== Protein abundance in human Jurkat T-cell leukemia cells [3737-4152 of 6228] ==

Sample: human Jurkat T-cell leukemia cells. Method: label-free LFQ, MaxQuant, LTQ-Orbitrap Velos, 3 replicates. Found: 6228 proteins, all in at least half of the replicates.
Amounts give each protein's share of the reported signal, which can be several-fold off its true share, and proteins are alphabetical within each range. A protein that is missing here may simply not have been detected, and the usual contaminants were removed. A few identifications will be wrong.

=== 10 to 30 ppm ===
- ABHD16A
- ACBD5
- ACBD6
- ACTA2
- ACTC1/ACTA1
- ADARB1
- ADGRE5
- AFDN
- AGPAT1
- ALG3
- ALG9
- AMZ2
- ANKS1A
- AP3S1
- APOBEC3B
- APPBP2
- ARL4C
- ARSA
- ASPH
- ATAD1
- ATM
- ATP2C1
- ATP6AP1
- B3GAT3
- BABAM1
- BAZ2A
- BIN2
- BIRC5
- BMI1
- BRD3
- BUB1B
- C3orf26
- C6orf120
- C9J8D9
- CA13
- CAAP1
- CABIN1
- CACTIN
- CALCOCO2
- CARS2
- CASK
- CBLL1
- CC2D1A
- CCDC82
- CCDC9
- CCNL1
- CDCA8
- CDK7
- CDS2
- CENPB
- CEP250
- CHCHD6
- CHM
- CHMP6
- CHPF
- CIAO2A
- CIAO2B
- CINP
- CKAP2
- CLCN7
- CNNM3
- CNOT10
- COA1
- COMMD6
- COQ5
- COX20
- CRTAP
- CSNK1D
- CWC15
- CYTB
- DAAM1
- DAG1
- DAGLB
- DCAKD
- DDX49
- DDX56
- DGAT1
- DHX35
- DIP2B
- DIS3L
- DLGAP4
- DNAJB4
- DNM1
- DPP8
- DTD1
- EARS2
- ECT2
- EEF1AKMT2
- ENOSF1
- EPB41L1
- ERCC1
- ERCC5
- EXOSC6
- FBXO38
- FBXW11
- FER
- FGD3
- FLOT2
- FNBP1L
- FOXK2
- FXR2
- GADD45GIP1
- GAN
- GATA3
- GATAD2A
- GATAD2B
- GATB
- GCFC2
- GEMIN6
- GFM2
- GINS1
- GINS2
- GMEB1
- GMIP
- GNL2
- GOPC
- GSTCD
- GTF2H4
- HAUS2
- HEATR5B
- HLA-C
- HMGN1
- IDH3G
- IFI35
- IFRD2
- IFT56
- IGBP1
- INCENP
- ING1
- INTS2
- INTS5
- IRS1
- ISCA2
- ITCH
- ITGAV
- ITPR1
- KAT6A
- KDM4A
- KDM4B
- KHDC4
- KHDRBS3
- KIF20A
- KIF21A
- KIF6
- KLHDC4
- KRI1
- KTI12
- LAMB1
- LAMP1
- LCP2
- LLPH
- LPCAT4
- LRRC8A
- LSM1
- LSM7
- LTV1
- MAN1A2
- MAN2B1
- MANBA
- MAP3K2
- MAP4K2
- MARS2
- MASTL
- MAU2
- MBD4
- MBOAT2
- MCRS1
- MCU
- MDP1
- MED16
- MED17
- MED18
- MED20
- MED27
- MED28
- MED4
- MED9
- METTL15
- METTL16
- MFN2
- MICU2
- MID1IP1
- MIOS
- MLLT1
- MMAA
- MOB3A
- MON2
- MRM3
- MRPL22
- MRPL24
- MRPL28
- MRPL41
- MRPL42
- MRPL46
- MRPL58
- MRPS28
- MRPS6
- MT-ATP8
- MTA3
- MTIF2
- MTMR2
- MZT1
- NAA20
- NAA35
- NAA40
- NANP
- NAT14
- NBN
- NDE1
- NDUFB1
- NDUFB11
- NDUFB3
- NDUFB5
- NEDD4L
- NEO1
- NFX1
- NHP2
- NKAP
- NLRX1
- NOB1
- NOM1
- NPC1
- NRDE2
- NRM
- NSMAF
- NT5C3B
- NTHL1
- NUP35
- OAS2
- OAS3
- ODR4
- OGFR
- ORC2
- ORC5
- OSBPL2
- OTUB1
- PAAF1
- PALD1
- PANK2
- PARL
- PASK
- PCBD1
- PCNP
- PDRG1
- PEX11B
- PEX7
- PGK2
- PHF1
- PHYH
- PIGK
- PIGT
- PIK3C2A
- PIK3CB
- PIK3CD
- PIP5K1A
- PKN2
- PLCB1
- PLCB3
- PLEK
- PLEKHA1
- PLXNB2
- PMS2
- PODXL
- POFUT2
- POGLUT1
- POLD3
- POLR1B
- POLR2E
- POLR2L
- POLR3D
- PPP1R9B
- PPP2R5A
- PPP3CC
- PPP4R3B
- PREPL
- PRMT7
- PSMC3IP
- PTPRA
- PTPRS
- PUDP
- PXN
- PYCR3
- R3HDM1
- RAB22A
- RAB23
- RAB33A
- RAB3D
- RAB5A
- RAB5B
- RAD17
- RAF1
- RAI1
- RARS2
- RASSF2
- RBM34
- RBM45
- RECQL5
- REEP4
- REEP5
- RETREG3
- RIDA
- RIMOC1
- RIOK2
- RMDN3
- RMND1
- RNF168
- RPTOR
- RREB1
- RRP7A
- RTF2
- RUFY3
- S100A10
- SACS
- SAFB2
- SAMSN1
- SARDH
- SCAMP2
- SDR39U1
- SELENOT
- SENP7
- SEPHS2
- SERINC5
- SFXN4
- SGTB
- SHTN1
- SIGMAR1
- SIN3B
- SLBP
- SLC44A2
- SLU7
- SMAP
- SMAP2
- SMARCA2
- SMG5
- SMG6
- SMIM20
- SNAP29
- SNX4
- SPAG5
- SPC25
- SRCAP
- SREK1
- SRFBP1
- SRGAP2
- SSNA1
- SSR1
- STAG1
- STX12
- STX16
- STX17
- SULT1C2
- SYNRG
- TAF5
- TAF7
- TAF9
- TAOK1
- TAX1BP3
- TECPR1
- TERF1
- TIMM10
- TIMP1
- TK1
- TM9SF2
- TMEM109
- TMEM147
- TMEM160
- TMEM167A
- TMEM168
- TMEM192
- TMEM205
- TMEM68
- TOE1
- TOM1
- TOM1L1
- TOP3B
- TOX
- TRAPPC13
- TRMT61B
- TSC1
- TSEN15
- TTC14
- TTC4
- TUBGCP6
- TXNDC9
- TXNRD2
- UBAC2
- UBE2E3
- UBE2G2
- UBFD1
- UBL7
- UBP1
- UBXN4
- UCKL1
- UNG
- UQCC1
- USE1
- USP19
- USP22
- USP25
- VAV2
- VMA22
- VPS41
- WBP4
- WDFY3
- WDR37
- WDR47
- WDR59
- WEE1
- WRAP53
- WRN
- ZBED4
- ZC4H2
- ZFYVE21
- ZMYM1
- ZNF280C
- ZNRF1